**hmgB (Hydroxymethylglutaryl-CoA synthase), Haloferax volcanii**

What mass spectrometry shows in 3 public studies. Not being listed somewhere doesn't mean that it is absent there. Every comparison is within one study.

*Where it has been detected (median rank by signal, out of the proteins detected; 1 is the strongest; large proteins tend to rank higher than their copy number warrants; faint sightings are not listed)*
  cultured cells — rank 180 of 2100 (2 studies, 120 to 250)

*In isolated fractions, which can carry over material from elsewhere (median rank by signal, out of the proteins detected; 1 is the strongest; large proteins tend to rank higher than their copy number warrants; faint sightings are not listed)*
  cultured cells, soluble fraction — rank 470 of 2200 (1 study)
  cultured cells, membranes — rank 570 of 2200 (1 study)